# TLR10 overexpression versus empty-vector control in undifferentiated human ASC/TERT1 mesenchymal stem cells

Telomerase-immortalized adipose-derived mesenchymal stem cells (ASC/TERT1) were engineered with a lentiviral vector to overexpress Toll-like receptor 10 (TLR10), and a single-cell clone was compared with an empty-vector clone. Both were kept in standard growth medium, with no differentiation stimulus. TLR10 is an atypical TLR that pairs with TLR1, TLR2 and TLR6 and is thought to restrain rather than drive inflammatory signalling.

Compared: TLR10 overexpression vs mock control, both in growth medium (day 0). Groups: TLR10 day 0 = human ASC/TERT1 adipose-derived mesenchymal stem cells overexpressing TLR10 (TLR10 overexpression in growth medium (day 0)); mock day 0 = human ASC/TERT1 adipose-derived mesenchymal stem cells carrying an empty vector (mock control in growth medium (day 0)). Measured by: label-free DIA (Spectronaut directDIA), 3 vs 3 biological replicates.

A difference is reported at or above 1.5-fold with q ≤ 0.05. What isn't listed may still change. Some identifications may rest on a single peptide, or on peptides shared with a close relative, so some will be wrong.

Of 7069 proteins compared, 4 were higher and none lower in “TLR10 day 0” than in “mock day 0”.

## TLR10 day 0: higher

| gene | accession | protein | fold change | consistent replicates | q |
| --- | --- | --- | --- | --- | --- |
| CRYAB | P02511 | Alpha-crystallin B chain | 3.6x | 3/3 | 0.02 |
| KRT18 | P05783 | Keratin, type I cytoskeletal 18 | 3.5x | 3/3 | 0.01 |
| SELENBP1 | Q13228 | Methanethiol oxidase | 2.9x | 3/3 | 0.01 |

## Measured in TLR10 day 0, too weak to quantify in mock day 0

| gene | accession | name | replicates detected |
| --- | --- | --- | --- |
| TLR10 | Q9BXR5 | Toll-like receptor 10 | 3/3 |

TLR10 itself is detected only in the overexpressing cells. Other proteins that pass the test, alpha-crystallin B, keratin 18 and methanethiol oxidase (SELENBP1), are all higher in the overexpressing cells and also increase when these cells undergo osteogenic differentiation, which fits a mild pre-differentiated state. Each line is a separate single-cell clone, so clonal differences cannot be ruled out.